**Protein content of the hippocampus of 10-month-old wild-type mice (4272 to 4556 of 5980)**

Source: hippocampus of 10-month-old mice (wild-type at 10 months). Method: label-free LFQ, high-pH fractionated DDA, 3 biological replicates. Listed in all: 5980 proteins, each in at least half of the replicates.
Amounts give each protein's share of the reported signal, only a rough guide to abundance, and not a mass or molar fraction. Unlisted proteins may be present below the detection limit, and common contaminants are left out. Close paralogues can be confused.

- Rbfox3 RNA binding protein fox-1 homolog 3: 4.7 ppm
- Hsd17b7 3-keto-steroid reductase/17-beta-hydroxysteroid dehydrogenase 7: 4.7 ppm
- Fez1 Fasciculation and elongation protein zeta-1: 4.7 ppm
- Irs2 Insulin receptor substrate 2: 4.7 ppm
- Ddn Dendrin: 4.7 ppm
- Glipr2 Golgi-associated plant pathogenesis-related protein 1: 4.7 ppm
- Bcar1 Breast cancer anti-estrogen resistance protein 1: 4.7 ppm
- Lrrc20 Leucine-rich repeat-containing protein 20: 4.7 ppm
- Magi3 Membrane-associated guanylate kinase, WW and PDZ domain-containing protein 3: 4.7 ppm
- Rrp12 RRP12-like protein: 4.7 ppm
- Fryl FRY like transcription coactivator: 4.7 ppm
- Prex2 Phosphatidylinositol 3,4,5-trisphosphate-dependent Rac exchanger 2 protein: 4.7 ppm
- Aktip AKT-interacting protein: 4.7 ppm
- Naaa N-acylethanolamine-hydrolyzing acid amidase: 4.7 ppm
- Bmerb1 bMERB domain-containing protein 1: 4.7 ppm
- Psmg2 Proteasome assembly chaperone 2: 4.7 ppm
- Rhof Rho-related GTP-binding protein RhoF: 4.7 ppm
- Cd59a CD59A glycoprotein: 4.7 ppm
- Parva Alpha-parvin: 4.7 ppm
- Exoc6 Exocyst complex component 6: 4.7 ppm
- Timm17b Mitochondrial import inner membrane translocase subunit Tim17-B: 4.7 ppm
- Lzic Protein LZIC: 4.6 ppm
- Map4k5 Mitogen-activated protein kinase kinase kinase kinase 5: 4.6 ppm
- Plpp1 Phospholipid phosphatase 1: 4.6 ppm
- Pbrm1 Protein polybromo-1: 4.6 ppm
- Tubgcp4 Gamma-tubulin complex component 4: 4.6 ppm
- Jakmip3 Janus kinase and microtubule-interacting protein 3: 4.6 ppm
- Gns N-acetylglucosamine-6-sulfatase: 4.6 ppm
- Snx16 Sorting nexin-16: 4.6 ppm
- Anapc5 Anaphase-promoting complex subunit 5: 4.6 ppm
- Papss2 Bifunctional 3'-phosphoadenosine 5'-phosphosulfate synthase 2: 4.6 ppm
- Kdsr 3-ketodihydrosphingosine reductase: 4.6 ppm
- Gpaa1 GPI-anchor transamidase component GPAA1: 4.6 ppm
- Pkn1 Serine/threonine-protein kinase N1: 4.6 ppm
- Rdh13 Retinol dehydrogenase 13: 4.6 ppm
- Pla2g6 85/88 kDa calcium-independent phospholipase A2: 4.6 ppm
- Tspan9 Tetraspanin-9: 4.6 ppm
- Mdc1 Mediator of DNA damage checkpoint protein 1: 4.6 ppm
- Gprin3 G protein-regulated inducer of neurite outgrowth 3: 4.6 ppm
- Oxnad1 Oxidoreductase NAD-binding domain-containing protein 1: 4.6 ppm
- Arhgef1 Rho guanine nucleotide exchange factor 1: 4.6 ppm
- Cab39l Calcium-binding protein 39-like: 4.6 ppm
- Fam120b Constitutive coactivator of peroxisome proliferator-activated receptor gamma: 4.6 ppm
- Cdk5r1 Cyclin-dependent kinase 5 activator 1: 4.6 ppm
- Nudt14 Uridine diphosphate glucose pyrophosphatase NUDT14: 4.6 ppm, found in 2 of 3
- Trim33 E3 ubiquitin-protein ligase TRIM33: 4.6 ppm
- Chaf1a Chromatin assembly factor 1 subunit A: 4.6 ppm
- Pik3r5 Phosphoinositide 3-kinase regulatory subunit 5: 4.6 ppm, found in 2 of 3
- Rmdn2 Regulator of microtubule dynamics protein 2: 4.6 ppm
- Shisa9 Protein shisa-9: 4.6 ppm
- Fcgr1 High affinity immunoglobulin gamma Fc receptor I: 4.6 ppm, found in 2 of 3
- Tbc1d1 TBC1 domain family member 1: 4.6 ppm
- Tmem143 Transmembrane protein 143: 4.6 ppm
- Daglb Diacylglycerol lipase-beta: 4.5 ppm
- Depdc5 GATOR1 complex protein DEPDC5: 4.5 ppm
- Erlec1 Endoplasmic reticulum lectin 1: 4.5 ppm
- Abcb1a ATP-dependent translocase ABCB1: 4.5 ppm
- Amt Aminomethyltransferase, mitochondrial: 4.5 ppm
- Mrpl18 Large ribosomal subunit protein uL18m: 4.5 ppm
- Surf1 Surfeit locus protein 1: 4.5 ppm
- Epha7 Ephrin type-A receptor 7: 4.5 ppm
- Smim26 Gene model 561, (NCBI): 4.5 ppm
- Brinp2 BMP/retinoic acid-inducible neural-specific protein 2: 4.5 ppm
- Disp2 Protein dispatched homolog 2: 4.5 ppm
- Phldb1 Pleckstrin homology-like domain family B member 1: 4.5 ppm
- Tpd52l1 Tumor protein D53: 4.5 ppm
- Prrc2b Protein PRRC2B: 4.5 ppm
- Serpina3n Serine (or cysteine) peptidase inhibitor, clade A, member 3N: 4.5 ppm
- Acat3 Acetyl-Coenzyme A acetyltransferase 3: 4.5 ppm
- Col6a1 Collagen alpha-1(VI) chain: 4.5 ppm
- Cdh8 Cadherin-8: 4.5 ppm
- Gspt2 Eukaryotic peptide chain release factor GTP-binding subunit ERF3B: 4.5 ppm
- Slc25a14 Brain mitochondrial carrier protein 1: 4.5 ppm, found in 2 of 3
- Tph2 Tryptophan 5-hydroxylase 2: 4.5 ppm
- Ttl Tubulin--tyrosine ligase: 4.5 ppm
- Apod Apolipoprotein D: 4.5 ppm
- Slc25a19 Mitochondrial thiamine pyrophosphate carrier: 4.4 ppm
- Thumpd3 tRNA (guanine(6)-N(2))-methyltransferase THUMP3: 4.4 ppm
- Cystm1 Cysteine-rich and transmembrane domain-containing protein 1: 4.4 ppm
- Cnot10 CCR4-NOT transcription complex subunit 10: 4.4 ppm
- Serpini1 Neuroserpin: 4.4 ppm
- Pex1 Peroxisomal ATPase PEX1: 4.4 ppm
- Extl2 Exostosin-like 2: 4.4 ppm
- Tapt1 Transmembrane anterior posterior transformation protein 1: 4.4 ppm
- Rnf31 E3 ubiquitin-protein ligase RNF31: 4.4 ppm
- Ints4 Integrator complex subunit 4: 4.4 ppm, found in 2 of 3
- Cth Cystathionine gamma-lyase: 4.4 ppm
- Dcaf8 DDB1- and CUL4-associated factor 8: 4.4 ppm
- Ndufaf5 Arginine-hydroxylase NDUFAF5, mitochondrial: 4.4 ppm
- Kcnj4 Inward rectifier potassium channel 4: 4.4 ppm
- Scg5 Neuroendocrine protein 7B2: 4.4 ppm
- Fbxl18 Uncharacterized protein: 4.4 ppm
- Cmc1 COX assembly mitochondrial protein homolog: 4.4 ppm
- Mical1 [F-actin]-monooxygenase MICAL1: 4.4 ppm
- Bnip1 Vesicle transport protein SEC20: 4.4 ppm
- Mef2d Myocyte-specific enhancer factor 2D: 4.4 ppm
- Baz1b Tyrosine-protein kinase BAZ1B: 4.4 ppm
- Ntmt1 N-terminal Xaa-Pro-Lys N-methyltransferase 1: 4.4 ppm
- Fyco1 FYVE and coiled-coil domain-containing protein 1: 4.4 ppm, found in 2 of 3
- Sec61a2 Protein transport protein Sec61 subunit alpha isoform 2: 4.3 ppm
- Dact3 Dapper homolog 3: 4.3 ppm
- Ogfrl1 Opioid growth factor receptor-like protein 1: 4.3 ppm
- Lama4 Laminin subunit alpha-4: 4.3 ppm
- Mlip Muscular LMNA-interacting protein: 4.3 ppm
- Xpr1 Solute carrier family 53 member 1: 4.3 ppm, found in 2 of 3
- Zfand2b AN1-type zinc finger protein 2B: 4.3 ppm
- Aars2 Alanine--tRNA ligase, mitochondrial: 4.3 ppm
- Mob2 MOB kinase activator 2: 4.3 ppm
- 1810009N02Rik Uncharacterized protein: 4.3 ppm
- Lsm14b Protein LSM14 homolog B: 4.3 ppm
- Lyn Tyrosine-protein kinase Lyn: 4.3 ppm
- Uevld Ubiquitin-conjugating enzyme E2 variant 3: 4.3 ppm
- Commd1 COMM domain-containing protein 1: 4.3 ppm
- Wdr33 pre-mRNA 3' end processing protein WDR33: 4.3 ppm
- Tmem263 Transmembrane protein 263: 4.3 ppm
- Ehd2 EH domain-containing protein 2: 4.3 ppm
- Pom121 Nuclear envelope pore membrane protein POM 121: 4.3 ppm, found in 2 of 3
- Uap1 UDP-N-acetylhexosamine pyrophosphorylase: 4.3 ppm
- Prkag1 5'-AMP-activated protein kinase subunit gamma-1: 4.3 ppm
- Prkcz Protein kinase C zeta type: 4.3 ppm
- Snrpf Small nuclear ribonucleoprotein F: 4.3 ppm, found in 2 of 3
- Arrb2 Beta-arrestin-2: 4.3 ppm
- Rps6kb1 Ribosomal protein S6 kinase beta-1: 4.3 ppm
- Hk2 Hexokinase-2: 4.3 ppm
- Hikeshi Protein Hikeshi: 4.3 ppm
- Sh2d3c SH2 domain-containing protein 3C: 4.3 ppm
- Dennd4b DENN domain-containing protein 4B: 4.3 ppm
- Hddc3 Guanosine-3',5'-bis(diphosphate) 3'-pyrophosphohydrolase MESH1: 4.2 ppm, found in 2 of 3
- Tbc1d13 TBC1 domain family member 13: 4.2 ppm
- Rnf126 E3 ubiquitin-protein ligase RNF126: 4.2 ppm
- Acvr1b Activin receptor type-1B: 4.2 ppm
- Cdkn2aip CDKN2A-interacting protein: 4.2 ppm
- Slc25a44 Solute carrier family 25 member 44: 4.2 ppm
- Pcdh19 Protocadherin-19: 4.2 ppm
- Ighg2c Ig gamma-2A chain C region secreted form: 4.2 ppm
- Kbtbd2 Kelch repeat and BTB domain-containing protein 2: 4.2 ppm
- Commd5 COMM domain-containing protein 5: 4.2 ppm
- Gm2a Ganglioside GM2 activator: 4.2 ppm
- Actl6a Actin-like protein 6A: 4.2 ppm
- Wasf2 Actin-binding protein WASF2: 4.2 ppm, found in 2 of 3
- Nsg2 Neuronal vesicle trafficking-associated protein 2: 4.2 ppm
- Fgd4 FYVE, RhoGEF and PH domain-containing protein 4: 4.2 ppm, found in 2 of 3
- Arhgef18 Rho guanine nucleotide exchange factor 18: 4.2 ppm
- Arhgap33 Rho GTPase-activating protein 33: 4.2 ppm
- Rabepk Rab9 effector protein with kelch motifs: 4.2 ppm
- Ltn1 E3 ubiquitin-protein ligase listerin: 4.2 ppm
- Adcy8 Adenylate cyclase type 8: 4.2 ppm
- Samhd1 Deoxynucleoside triphosphate triphosphohydrolase SAMHD1: 4.2 ppm
- Rab34 Ras-related protein Rab-34: 4.2 ppm, found in 2 of 3
- Edc3 Enhancer of mRNA-decapping protein 3: 4.2 ppm
- Ptp4a1 Protein tyrosine phosphatase type IVA 1: 4.2 ppm
- Rrp1b Ribosomal RNA processing protein 1 homolog B: 4.1 ppm, found in 2 of 3
- Nr3c1 Glucocorticoid receptor: 4.1 ppm
- Nos1ap Carboxyl-terminal PDZ ligand of neuronal nitric oxide synthase protein: 4.1 ppm
- Arpp21 cAMP-regulated phosphoprotein 21: 4.1 ppm
- Kif3c Kinesin-like protein KIF3C: 4.1 ppm
- Igsf9b Protein turtle homolog B: 4.1 ppm
- Med23 Mediator of RNA polymerase II transcription subunit 23: 4.1 ppm
- Pitpnm3 Membrane-associated phosphatidylinositol transfer protein 3: 4.1 ppm
- Rgs20 Regulator of G-protein signaling 20: 4.1 ppm
- Vav3 Guanine nucleotide exchange factor VAV3: 4.1 ppm, found in 2 of 3
- Mrpl43 Large ribosomal subunit protein mL43: 4.1 ppm
- Cpeb2 Cytoplasmic polyadenylation element-binding protein 2: 4.1 ppm
- Scrn2 Secernin-2: 4.1 ppm
- Yes1 Tyrosine-protein kinase Yes: 4.1 ppm
- Arhgdib Rho GDP-dissociation inhibitor 2: 4.1 ppm
- Sorcs3 VPS10 domain-containing receptor SorCS3: 4.1 ppm
- Scfd2 Sec1 family domain-containing protein 2: 4.1 ppm
- Cfdp1 Craniofacial development protein 1: 4.1 ppm
- Unc5c Netrin receptor UNC5C: 4.1 ppm
- Mdga1 MAM domain-containing glycosylphosphatidylinositol anchor protein 1: 4.1 ppm
- Adhfe1 Hydroxyacid-oxoacid transhydrogenase, mitochondrial: 4.1 ppm
- Endog Endonuclease G, mitochondrial: 4.1 ppm
- Tbc1d10a TBC1 domain family member 10A: 4 ppm
- Mib1 E3 ubiquitin-protein ligase MIB1: 4 ppm
- Ca10 Carbonic anhydrase-related protein 10: 4 ppm
- Rbm17 Splicing factor 45: 4 ppm
- Bckdhb 2-oxoisovalerate dehydrogenase subunit beta, mitochondrial: 4 ppm
- Q8VE95 UPF0598 protein C8orf82 homolog: 4 ppm
- Jcad Junctional cadherin 5-associated protein: 4 ppm
- Efnb1 Ephrin-B1: 4 ppm
- Cert1 Ceramide transfer protein: 4 ppm
- Ndc1 Nucleoporin NDC1: 4 ppm
- Gkap1 G kinase-anchoring protein 1: 4 ppm
- Pik3r2 Phosphatidylinositol 3-kinase regulatory subunit beta: 4 ppm
- Larp4b La-related protein 4B: 4 ppm
- Nap1l5 Nucleosome assembly protein 1-like 5: 4 ppm
- Tcof1 Treacle protein: 4 ppm
- Kif20a Kinesin-like protein KIF20A: 4 ppm
- Tnk2 Activated CDC42 kinase 1: 4 ppm
- Ctu2 Cytoplasmic tRNA 2-thiolation protein 2: 4 ppm
- Tarbp1 tRNA (guanosine(18)-2'-O)-methyltransferase TARBP1: 4 ppm
- Pml Protein PML: 4 ppm
- Naprt Nicotinate phosphoribosyltransferase: 4 ppm, found in 2 of 3
- Slc9a7 Sodium/hydrogen exchanger 7: 4 ppm
- Epha6 Ephrin type-A receptor 6: 4 ppm
- Tab1 TGF-beta-activated kinase 1 and MAP3K7-binding protein 1: 4 ppm
- Slc6a4 Sodium-dependent serotonin transporter: 4 ppm
- Lmf2 Lipase maturation factor 2: 4 ppm
- Ccdc28a Coiled-coil domain containing 28A: 4 ppm
- Sema4b Semaphorin-4B: 4 ppm
- Rbm19 Probable RNA-binding protein 19: 4 ppm
- Osbpl10 Oxysterol-binding protein-related protein 10: 4 ppm
- Bud31 Protein BUD31 homolog: 4 ppm
- Ppcs Phosphopantothenate--cysteine ligase: 4 ppm
- Man2a2 Alpha-mannosidase 2x: 4 ppm
- Col18a1 Collagen alpha-1(XVIII) chain: 4 ppm
- Lactb2 Endoribonuclease LACTB2: 4 ppm
- Cntn3 Contactin-3: 3.9 ppm
- Fbxw11 F-box/WD repeat-containing protein 11: 3.9 ppm
- Nudt9 ADP-ribose pyrophosphatase, mitochondrial: 3.9 ppm
- Sdf2 Stromal cell-derived factor 2: 3.9 ppm
- Tmem63b Mechanosensitive cation channel TMEM63B: 3.9 ppm
- Mvb12b Multivesicular body subunit 12B: 3.9 ppm
- Cd63 CD63 antigen: 3.9 ppm, found in 2 of 3
- Cfap418 Cilia- and flagella-associated protein 418: 3.9 ppm
- Surf6 Surfeit locus protein 6: 3.9 ppm
- Cebpb CCAAT/enhancer-binding protein beta: 3.9 ppm
- Sigmar1 Sigma non-opioid intracellular receptor 1: 3.9 ppm
- Tmed8 Protein TMED8: 3.9 ppm
- Snx25 Sorting nexin-25: 3.9 ppm
- Gfm2 Ribosome-releasing factor 2, mitochondrial: 3.9 ppm
- Bptf Bromodomain PHD finger transcription factor: 3.9 ppm
- Pi4kb Phosphatidylinositol 4-kinase beta: 3.9 ppm
- Hypk Huntingtin-interacting protein K: 3.9 ppm
- Paox Peroxisomal N(1)-acetyl-spermine/spermidine oxidase: 3.9 ppm
- Irf2bp2 Interferon regulatory factor 2-binding protein 2: 3.9 ppm
- Ppfia1 Ppfia1 protein: 3.9 ppm, found in 2 of 3
- Mrpl58 Large ribosomal subunit protein mL62: 3.9 ppm, found in 2 of 3
- Fam151b Protein FAM151B: 3.9 ppm
- Zswim8 Zinc finger SWIM domain-containing protein 8: 3.9 ppm
- Acox3 Peroxisomal acyl-coenzyme A oxidase 3: 3.9 ppm
- Lima1 LIM domain and actin-binding protein 1: 3.9 ppm
- Kif5a Kinesin heavy chain isoform 5A: 3.9 ppm
- Egr3 Early growth response protein 3: 3.9 ppm
- Mcf2l Guanine nucleotide exchange factor DBS: 3.8 ppm
- Ksr2 Kinase suppressor of Ras 2: 3.8 ppm
- Srsf11 Serine and arginine-rich splicing factor 11: 3.8 ppm
- Zpr1 Zinc finger protein ZPR1: 3.8 ppm
- Uprt Uracil phosphoribosyltransferase homolog: 3.8 ppm
- Rftn1 Raftlin: 3.8 ppm
- Cnot11 CCR4-NOT transcription complex subunit 11: 3.8 ppm
- Ttf2 Transcription termination factor 2: 3.8 ppm
- Tbc1d22a TBC1 domain family member 22A: 3.8 ppm
- Commd7 COMM domain-containing protein 7: 3.8 ppm
- Iah1 Isoamyl acetate-hydrolyzing esterase 1 homolog: 3.8 ppm
- Txlna Alpha-taxilin: 3.8 ppm
- Adgrg1 Adhesion G-protein coupled receptor G1: 3.8 ppm
- Ube2q1 Ubiquitin-conjugating enzyme E2 Q1: 3.8 ppm
- Stambpl1 AMSH-like protease: 3.8 ppm
- Mtif2 Translation initiation factor IF-2, mitochondrial: 3.8 ppm
- Hspb1 Heat shock protein beta-1: 3.8 ppm
- Eif1b Eukaryotic translation initiation factor 1b: 3.8 ppm
- Crhbp Corticotropin-releasing factor-binding protein: 3.8 ppm
- QNG1 Queuosine 5'-phosphate N-glycosylase/hydrolase: 3.8 ppm
- Ubp1 Upstream-binding protein 1: 3.7 ppm
- Chd3 Chromodomain helicase DNA binding protein 3: 3.7 ppm
- Myorg Myogenesis-regulating glycosidase: 3.7 ppm, found in 2 of 3
- Cers2 Ceramide synthase 2: 3.7 ppm
- Slc12a6 Solute carrier family 12 member 6: 3.7 ppm
- Eml6 Echinoderm microtubule-associated protein-like 6: 3.7 ppm
- Tyro3 Tyrosine-protein kinase receptor TYRO3: 3.7 ppm
- Sardh Sarcosine dehydrogenase, mitochondrial: 3.7 ppm
- Tspan13 Tetraspanin-13: 3.7 ppm
- Tbc1d4 TBC1 domain family member 4: 3.7 ppm
- Mief1 Mitochondrial dynamics protein MID51: 3.7 ppm
- Hap1 Huntingtin-associated protein 1: 3.7 ppm
- Lpcat1 Lysophosphatidylcholine acyltransferase 1: 3.7 ppm
- Spcs3 Signal peptidase complex subunit 3: 3.7 ppm
- Crppa D-ribitol-5-phosphate cytidylyltransferase: 3.7 ppm
- Ppil4 Peptidyl-prolyl cis-trans isomerase-like 4: 3.7 ppm
- Ankrd13d Ankyrin repeat domain-containing protein 13D: 3.7 ppm
- Tmem94 Transmembrane protein 94: 3.7 ppm
- Sbf2 Myotubularin-related protein 13: 3.7 ppm
- Pcdh10 OL-protocadherin isoform: 3.7 ppm
- Lamtor5 Ragulator complex protein LAMTOR5: 3.7 ppm
- Trappc2l Trafficking protein particle complex subunit 2-like protein: 3.7 ppm
- Retreg2 Reticulophagy regulator 2: 3.7 ppm
- Aup1 Lipid droplet-regulating VLDL assembly factor AUP1: 3.7 ppm
- Wdr6 tRNA (34-2'-O)-methyltransferase regulator WDR6: 3.7 ppm
- Cwc15 Spliceosome-associated protein CWC15 homolog: 3.6 ppm
- Erap1 Endoplasmic reticulum aminopeptidase 1: 3.6 ppm
- Ap4e1 AP-4 complex subunit epsilon-1: 3.6 ppm
- Yaf2 YY1-associated factor 2: 3.6 ppm, found in 2 of 3
- Mrpl54 Large ribosomal subunit protein mL54: 3.6 ppm